# Sus scrofa FKBP9, peptidylprolyl isomerase

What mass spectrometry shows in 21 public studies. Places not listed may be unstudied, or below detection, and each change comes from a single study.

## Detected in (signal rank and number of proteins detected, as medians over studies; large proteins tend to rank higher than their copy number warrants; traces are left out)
* anterior pituitary cells: no. 510 of 6400 (1 study)
* granulosa cells: no. 460 of 3700 (2 studies, 170 to 750)
* articular cartilage: no. 220 of 520 (1 study)
* endometrium: no. 700 of 5100 (1 study)
* airway leukocytes: no. 620 of 2400 (1 study)
* pancreatic ductal organoids: no. 1100 of 8300 (1 study)
* pituitary gland: no. 1000 of 6400 (1 study)
* longissimus dorsi muscle: no. 1400 of 5100 (1 study)
* pancreas: no. 1900 of 6500 (2 studies, 1700 to 2200)
* breast: no. 1100 of 2200 (1 study)
* lung: no. 1700 of 4200 (2 studies, 1200 to 2300)
* artery: no. 1200 of 2100 (1 study)
* lung: no. 1900 of 4600 (1 study)
* liver: no. 2100 of 5600 (1 study)
* heart left ventricle: no. 1800 of 3500 (1 study)
* kidney: no. 2000 of 3300 (1 study)
* left atrium: no. 2500 of 5200 (1 study)
* left ventricle: no. 2500 of 5000 (1 study)
* right ventricle: no. 2500 of 5000 (1 study)
* lung upper lobe: no. 2000 of 2900 (1 study)
* right atrium: no. 2700 of 5200 (1 study)
* lung lower lobe: no. 2200 of 3200 (1 study)

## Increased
* Duchenne muscular dystrophy model (DMD exon 52 deletion) vs wild type [skeletal muscle (tibialis cranialis) of 3.5-month-old pigs]: 2.1× (n=3)

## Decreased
* 240 days vs 60 days of age [backfat of Ningxiang barrow pigs]: 1.9× (n=3)
* 360 days vs 60 days of age [backfat of Ningxiang barrow pigs]: 1.8× (n=3)
* 6 months vs 0 months old, large-body Lijiang pigs [longissimus dorsi muscle of large-body Lijiang pigs]: 2.5× (n=3)
* 6 months vs 0 months old, small-body Lijiang pigs [longissimus dorsi muscle of small-body Lijiang pigs]: 1.9× (n=3)